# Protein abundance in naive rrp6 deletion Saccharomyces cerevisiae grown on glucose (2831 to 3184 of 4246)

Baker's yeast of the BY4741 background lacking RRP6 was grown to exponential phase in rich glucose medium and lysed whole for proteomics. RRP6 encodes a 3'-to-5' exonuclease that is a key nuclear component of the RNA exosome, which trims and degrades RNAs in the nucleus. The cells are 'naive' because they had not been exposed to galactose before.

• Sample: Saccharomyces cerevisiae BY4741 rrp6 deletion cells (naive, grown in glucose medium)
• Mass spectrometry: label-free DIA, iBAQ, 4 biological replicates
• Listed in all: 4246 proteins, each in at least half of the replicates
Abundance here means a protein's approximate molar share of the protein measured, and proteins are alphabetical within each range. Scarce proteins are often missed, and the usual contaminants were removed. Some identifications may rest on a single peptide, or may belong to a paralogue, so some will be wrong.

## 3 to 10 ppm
ADP,ATP carrier protein 3 (AAC3); Activator of C kinase protein 1 (ACK1); ADA histone acetyltransferase complex component 2 (AHC2); Altered inheritance of mitochondria protein 18, mitochondrial (AIM18); Inactive alanine aminotransferase (ALT2); Diadenosine 5',5'''-P1,P4-tetraphosphate phosphorylase 2 (APA2); AP-2 complex subunit beta (APL1); D-arabinose 1-dehydrogenase (ARA2); Sterol O-acyltransferase 1 (ARE1); Acetylornithine aminotransferase, mitochondrial (ARG8); Actin-regulating kinase 1 (ARK1); Transaminated amino acid decarboxylase (ARO10); Activator of stress genes 1 (ASG1); Activator of SKN7 protein 10 (ASK10); Arginyl-tRNA--protein transferase 1 (ATE1); Protein ATP12, mitochondrial (ATP12); Target of rapamycin complex 2 subunit AVO1 (AVO1); Vacuolar amino acid transporter 3 (AVT3); Barrierpepsin (BAR1); Box C/D snoRNA protein 1 (BCD1); Transcription factor TFIIIB component B'' (BDP1).
GTPase-activating protein BEM3 (BEM3); Protein BNI1 (BNI1); Protein BNI4 (BNI4); BEM1-interacting protein 1 (BOI1); Transcription factor IIIB 70 kDa subunit (BRF1); Condensin complex subunit 2 (BRN1); Pre-mRNA-splicing helicase BRR2 (BRR2); F-actin capping regulator BSP1 (BSP1); Pre-mRNA-splicing factor BUD31 (BUD31); Bud site selection protein 6 (BUD6); Ubiquitin ligase-binding protein BUL2 (BUL2); Protein BUR2 (BUR2); Dephospho-CoA kinase CAB5 (CAB5); Chromatin assembly factor 1 subunit B (CAC2); CCR4-associated factor 4 (CAF4); Cytochrome B pre-mRNA-processing protein 2 (CBP2); Anaphase-promoting complex subunit CDC16 (CDC16); Cytidine deaminase (CDD1); Centromere DNA-binding protein complex CBF3 subunit B (CEP3); Protein CFT1 (CFT1); Chitin synthase export chaperone (CHS7).
DNA damage-binding protein CMR1 (CMR1); Chaotic nuclear migration protein 67 (CNM67); Conserved oligomeric Golgi complex subunit 1 (COG1); Conserved oligomeric Golgi complex subunit 3 (COG3); Conserved oligomeric Golgi complex subunit 8 (COG8); Hexaprenyl pyrophosphate synthase, mitochondrial (COQ1); 4-hydroxybenzoate polyprenyltransferase, mitochondrial (COQ2); Ubiquinone biosynthesis monooxygenase COQ6, mitochondrial (COQ6); Ubiquinone biosynthesis protein COQ9, mitochondrial (COQ9); Protein COS8 (COS8); Cytochrome c oxidase subunit 1 (COX1); 2',3'-cyclic-nucleotide 3'-phosphodiesterase (CPD1); Peptidyl-prolyl cis-trans isomerase CPR4 (CPR4); Transcriptional regulator CRZ1 (CRZ1); Calcium permeable stress-gated cation channel 1 (CSC1); Cop9 signalosome complex subunit 12 (CSN12); Ataxin-10 homolog (CTR86); Transcriptional activator protein CUP2 (CUP2); Cold sensitive U2 snRNA suppressor 1 (CUS1); L-lactate dehydrogenase (cytochrome) (CYB2); Holocytochrome-c synthase (CYC3).
Sister chromatid cohesion protein DCC1 (DCC1); Phosphatase DCR2 (DCR2); Transcriptional regulatory protein DEP1 (DEP1); Transcriptional regulatory protein DOT6 (DOT6); CWF19-like protein DRN1 (DRN1); DUB-associated factor 1 (DUF1); Probable glutamine amidotransferase DUG3 (DUG3); Telomere length regulation protein ELG1 (ELG1); Efficient mitochondria targeting-associated protein 19 (EMA19); Early meiotic induction protein 1 (EMI1); Epsin-4 (ENT4); Silent chromatin protein ESC1 (ESC1); Exodeoxyribonuclease 1 (EXO1); Flavin adenine dinucleotide synthase (FAD1); Fructose-2,6-bisphosphatase (FBP26); Putative flavin carrier protein 3 (FLC3); Polyamine oxidase FMS1 (FMS1); Small ribosomal subunit protein mS41 (FYV4); Protein FYV8 (FYV8); Zinc finger protein FZF1 (FZF1); Glutamate decarboxylase (GAD1).
Histone acetyltransferase GCN5 (GCN5); Anion/proton exchange transporter GEF1 (GEF1); Mitochondrial Rho GTPase 1 (GEM1); 1,3-beta-glucan synthase component GSC2 (GSC2); Probable GTPase-activating protein GYL1 (GYL1); GTPase-activating protein GYP6 (GYP6); Transcriptional activator HAP2 (HAP2); HDA1 complex subunit 2 (HDA2); HDA1 complex subunit 3 (HDA3); SAGA complex subunit HFI1 (HFI1); ERAD-associated E3 ubiquitin-protein ligase component HRD3 (HRD3); Protein HSH49 (HSH49); DASH complex subunit HSK3 (HSK3); Protein arginine N-methyltransferase HSL7 (HSL7); IME2-dependent-signaling protein (IDS2); Inhibitor of glycogen debranching 1 (IGD1); Vacuolar protein sorting-associated protein IST1 (IST1); Imitation switch two complex protein 1 (ITC1); RNA polymerase II nuclear localization protein IWR1 (IWR1); J-type co-chaperone JAC1, mitochondrial (JAC1); J protein JJJ1 (JJJ1).
Importin subunit beta-5 (KAP114); Inositol phosphorylceramide synthase regulatory subunit KEI1 (KEI1); Probable serine/threonine-protein kinase KKQ8 (KKQ8); Killer toxin-resistance protein 5 (KRE5); Serine/threonine-protein kinase KSP1 (KSP1); Probable mannosyltransferase KTR7 (KTR7); Ceramide synthase LAG1 (LAG1); Protein LDB19 (LDB19); Exportin-T (LOS1); Lysine-specific permease (LYP1); DNA-3-methyladenine glycosylase (MAG1); N-alpha-acetyltransferase 35, NatC auxiliary subunit (MAK10); Sister chromatid cohesion protein 1 (MCD1); Malonyl CoA-acyl carrier protein transacylase, mitochondrial (MCT1); ATP-dependent permease MDL2, mitochondrial (MDL2); GTPase-activating protein GYP2 (MDR1); Mitochondrial division protein 1 (MDV1); Mediator of RNA polymerase II transcription subunit 2 (MED2); Homoserine O-acetyltransferase (MET2); Siroheme biosynthesis protein MET8 (MET8); Dynamin-like GTPase MGM1, mitochondrial (MGM1).
Inner kinetochore subunit MHF1 (MHF1); MICOS subunit MIC26 (MIC26); Negative regulator of RAS-cAMP pathway (MKS1); Alpha-1,3-mannosyltransferase MNT3 (MNT3); DBF2 kinase activator protein MOB1 (MOB1); tRNA dimethylallyltransferase (MOD5); Mitochondrial pyruvate carrier 1 (MPC1); Large ribosomal subunit protein bL28m (MRPL24); Large ribosomal subunit protein bL32m (MRPL32); Small ribosomal subunit protein uS9m (MRPS9); Outer mitochondrial transmembrane helix translocase (MSP1); Multicopy suppressor of SEC21 protein 28 (MST28); Tryptophan--tRNA ligase, mitochondrial (MSW1); Tyrosine--tRNA ligase, mitochondrial (MSY1); Mitochondrial transcription factor 1 (MTF1); Mitochondrial translation factor 2 (MTF2); mRNA transport regulator MTR10 (MTR10); Splicing factor MUD2 (MUD2); High-affinity methionine permease (MUP1); Protein NAM8 (NAM8); Putative N-terminal acetyltransferase 2 (NAT2).
Kinetochore protein NDC80 (NDC80); Phospholipid-transporting ATPase NEO1 (NEO1); Na(+)/H(+) antiporter (NHA1); Nonsense-mediated mRNA decay protein 2 (NMD2); Nonsense-mediated decay protein 4 (NMD4); NAD(P)H-hydrate epimerase (NNR1); Nitrogen permease regulator 3 (NPR3); Kinetochore-associated protein NSL1 (NSL1); Nucleus-vacuole junction protein 1 (NVJ1); Putative tyrosine-protein phosphatase OCA6 (OCA6); Pleckstrin homology domain protein OPY1 (OPY1); Mitochondrial inner membrane protein OXA1 (OXA1); Phosphatidic acid phosphohydrolase 1 (PAH1); PAN2-PAN3 deadenylation complex catalytic subunit PAN2 (PAN2); Protein PBN1 (PBN1); Protein PDC2 (PDC2); Probable 2-methylcitrate dehydratase (PDH1); Sister chromatid cohesion protein PDS5 (PDS5); Vacuolar membrane protein PEP3 (PEP3); E3 ubiquitin-protein ligase PEP5 (PEP5); Peroxisomal ATPase PEX1 (PEX1).
Peroxisome assembly protein 22 (PEX22); Ubiquitin-conjugating enzyme E2-21 kDa (PEX4); Peroxisomal targeting signal receptor (PEX5); Regulatory protein PHO2 (PHO2); Phosphate permease PHO89 (PHO89); Lysophospholipase 2 (PLB2); ADP-ribose 1''-phosphate phosphatase (POA1); Ribonucleases P/MRP protein subunit POP7 (POP7); Serine/threonine-protein phosphatase 4 catalytic subunit (PPH3); Pre-mRNA-splicing ATP-dependent RNA helicase PRP28 (PRP28); Pre-mRNA-processing protein PRP40 (PRP40); DNA replication complex GINS protein PSF3 (PSF3); Serine/threonine-protein kinase PSK2 (PSK2); Serine/threonine-protein phosphatase 4 regulatory subunit 3 (PSY2); tRNA pseudouridine(32) synthase, mitochondrial (PUS9); tRNA N6-adenosine threonylcarbamoyltransferase, mitochondrial (QRI7); General transcription and DNA repair factor IIH helicase subunit XPD/RAD3 (RAD3); Protein farnesyltransferase subunit beta (RAM1); RNA polymerase II-associated protein RBA50 (RBA50); RNA-binding suppressor of PAS kinase protein 1 (RBS1); Protein RCR1 (RCR1).
Recyclin-1 (RCY1); Man(5)GlcNAc(2)-PP-dolichol translocation protein RFT1 (RFT1); Mediator of RNA polymerase II transcription subunit 14 (RGR1); Large ribosomal subunit protein uL2m (RML2); Mediator of RNA polymerase II transcription subunit 19 (ROX3); Chromatin structure-remodeling complex protein RSC30 (RSC30); Small ribosomal subunit protein mS46 (RSM28); Regulator of Ty1 transposition protein 107 (RTT107); Sorting assembly machinery 50 kDa subunit (SAM50); SIT4-associating protein SAP185 (SAP185); Something about silencing protein 5 (SAS5); Protein SCM4 (SCM4); Protein SCO2, mitochondrial (SCO2); Acyl-coenzyme A diphosphatase SCS3 (SCS3); Probable family 17 glucosidase SCW11 (SCW11); Protein kinase-like protein SCY1 (SCY1); Succinate dehydrogenase [ubiquinone] cytochrome b subunit, mitochondrial (SDH3); Rab guanine nucleotide exchange factor SEC2 (SEC2); tRNA-splicing endonuclease subunit SEN15 (SEN15); Protein transport protein SFT1 (SFT1); SAGA complex subunit SGF11 (SGF11).
SWI5-dependent HO expression protein 4 (SHE4); NAD-dependent histone deacetylase SIR2 (SIR2); Inositol diphosphatase SIW14 (SIW14); CRE-binding bZIP protein SKO1 (SKO1); RQC trigger complex helicase SLH1 (SLH1); Transcription regulatory protein SNF6 (SNF6); Leucine-rich repeat-containing protein SOG2 (SOG2); Spindle pole body component 110 (SPC110); Protein SQS1 (SQS1); General transcription and DNA repair factor IIH helicase/translocase subunit XPB/SSL2 (SSL2); Protein-S-isoprenylcysteine O-methyltransferase (STE14); Cystathionine gamma-synthase (STR2); Phosphatidylinositol 4-kinase STT4 (STT4); COMPASS component SWD1 (SWD1); tRNA-specific adenosine deaminase subunit TAD3 (TAD3); Transcription initiation factor TFIID subunit 8 (TAF8); TRAPP-associated protein TCA17 (TCA17); Target of rapamycin complex 1 subunit TCO89 (TCO89); Triacylglycerol lipase 3 (TGL3); Protein transport protein TIP20 (TIP20); tRNA:m(4)X modification enzyme TRM13 (TRM13).
Thioredoxin reductase 2, mitochondrial (TRR2); Trafficking protein particle complex II-specific subunit 120 (TRS120); Transposon Ty1-LR4 Gag polyprotein (TY1A-LR4); Proteasome maturation factor UMP1 (UMP1); Nonsense-mediated mRNA decay protein 3 (UPF3); Protein transport protein USE1 (USE1); Vacuole morphology and inheritance protein 14 (VAC14); Small ribosomal subunit protein uS3m (VAR1); VPS4-associated protein 1 (VFA1); Vacuolar cation-chloride cotransporter 1 (VHC1); Vacuolar ATPase assembly integral membrane protein VPH2 (VPH2); Vacuolar protein-sorting-associated protein 25 (VPS25); Vacuolar protein sorting-associated protein 33 (VPS33); Phosphatidylinositol 3-kinase VPS34 (VPS34); DnaJ protein homolog XDJ1 (XDJ1); D-ribulokinase YDR109C (YDR109C); Uncharacterized protein YEL043W (YEL043W); Uncharacterized protein YFR018C (YFR018C); Uncharacterized membrane protein YGL140C (YGL140C); Putative 2-hydroxyacid dehydrogenase YGL185C (YGL185C); Uncharacterized protein YGR122W (YGR122W).
Uncharacterized RNA-binding protein YGR250C (YGR250C); Protein IMPACT homolog (YIH1); Protein transport protein YIP1 (YIP1); Uncharacterized oxidoreductase YJR096W (YJR096W); Uncharacterized protein YLR036C (YLR036C); Putative 6-phosphofructo-2-kinase/fructose-2,6-bisphosphatase YLR345W (YLR345W); Uncharacterized protein YML119W (YML119W); Uncharacterized deoxyribonuclease YMR262W (YMR262W); Vacuolar membrane protein YNL058C (YNL058C); Uncharacterized protein YNR040W (YNR040W); Vacuolar cation-transporting ATPase YPK9 (YPK9); Uncharacterized protein YPL108W (YPL108W); Dilute domain-containing protein YPR089W (YPR089W); Lipid droplet-associated triacylglycerol lipase (YPR147C); Endosomal/vacuolar adapter protein YPT35 (YPT35); Calcium channel YVC1 (YVC1); Zinc-regulated transporter 3 (ZRT3).

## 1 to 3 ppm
ATPase expression protein 2, mitochondrial (AEP2); Probable metalloreductase AIM14 (AIM14); Inositol polyphosphate multikinase (ARG82); Protein AST2 (AST2); Target of rapamycin complex 2 subunit AVO2 (AVO2); Geranylgeranyl transferase type-2 subunit beta (BET2); 25S rRNA (uridine(2634)-N(3))-methyltransferase (BMT5); Serine/threonine-protein kinase CAK1 (CAK1); 5-demethoxyubiquinone hydroxylase, mitochondrial (CAT5); G2/mitotic-specific cyclin-1 (CLB1); Calnexin homolog (CNE1); Cytochrome c oxidase subunit 5A, mitochondrial (COX5A); Cold tolerance protein 1 (CTO1); Cytokinesis protein 3 (CYK3); Adenylate cyclase (CYR1); Diacylglycerol O-acyltransferase 1 (DGA1); 3,2-trans-enoyl-CoA isomerase (ECI1); Protein FAF1 (FAF1); FKBP12-associated protein 1 (FAP1); Flavin carrier protein 1 (FLC1); Iron transporter FTH1 (FTH1); Galactokinase (GAL1); Elongation factor 3B (HEF3); E3 ubiquitin-protein ligase HUL5 (HUL5); Protein ICE2 (ICE2).
Uncharacterized ATP-dependent helicase IRC5 (IRC5); Membrane-anchored lipid-binding protein LAM6 (LAM6); Protein LTO1 (LTO1); Mitochondrial distribution and morphology protein 10 (MDM10); Negative regulator of sporulation MDS3 (MDS3); Transcriptional regulator MET31 (MET31); Transcriptional activator of sulfur metabolism MET4 (MET4); Mitochondrial F-box protein MFB1 (MFB1); MAP-homologous protein 1 (MHP1); MICOS complex subunit MIC27 (MIC27); Large ribosomal subunit protein bL21m (MRPL49); U2 small nuclear ribonucleoprotein B'' (MSL1); Protein MSN1 (MSN1); Protein MUK1 (MUK1); Nicotinamide/nicotinic acid mononucleotide adenylyltransferase 2 (NMA2); Kinetochore-associated protein NNF1 (NNF1); Kinetochore protein NUF2 (NUF2); Outer spore wall protein 7 (OSW7); 3',5'-cyclic-nucleotide phosphodiesterase 1 (PDE1); Peroxisomal membrane protein PEX14 (PEX14); Acyl-coenzyme A oxidase (POX1); Actin-regulating kinase PRK1 (PRK1); DNA replication complex GINS protein PSF1 (PSF1); Calcipressin-like protein (RCN1); pH-response regulator protein palA/RIM20 (RIM20).
Restriction of telomere capping protein 5 (RTC5); Cullin-8 (RTT101); GTPase-activating protein SAC7 (SAC7); Exocyst complex component SEC10 (SEC10); Exocyst complex component SEC15 (SEC15); tRNA-splicing endonuclease subunit SEN34 (SEN34); Siderophore iron transporter 1 (SIT1); Phosphatidylinositol 4,5-bisphosphate-binding protein SLM2 (SLM2); Structural maintenance of chromosomes protein 2 (SMC2); Spindle pole component 29 (SPC29); DASH complex subunit SPC34 (SPC34); Ornithine decarboxylase (SPE1); SAGA complex subunit SPT20 (SPT20); Mediator of RNA polymerase II transcription subunit 17 (SRB4); Ribosome biogenesis protein SSF2 (SSF2); Protein STE5 (STE5); tRNA-specific adenosine deaminase subunit TAD2 (TAD2); Type 2A phosphatase-associated protein 42 (TAP42); Peroxisomal acyl-coenzyme A thioester hydrolase 1 (TES1); Transcription factor tau 131 kDa subunit (TFC4); Mitochondrial import inner membrane translocase subunit TIM22 (TIM22); Ubiquitin carboxyl-terminal hydrolase 13 (UBP13); Ubiquitin ligase complex F-box protein UFO1 (UFO1); Ubiquitin-like-specific protease 1 (ULP1); NAD(+) kinase (UTR1).
GID complex subunit 1 (VID30); Uncharacterized protein YBR197C (YBR197C); Uncharacterized protein YBR255C-A (YBR255C-A); Sterol esterase 2 (YEH2); Uncharacterized protein YIL086C (YIL086C); Carrier protein YMC2, mitochondrial (YMC2); Uncharacterized protein YMR196W (YMR196W); Uncharacterized protein YOR385W (YOR385W); WD repeat-containing protein YPL247C (YPL247C); Aspartic proteinase 3 (YPS1).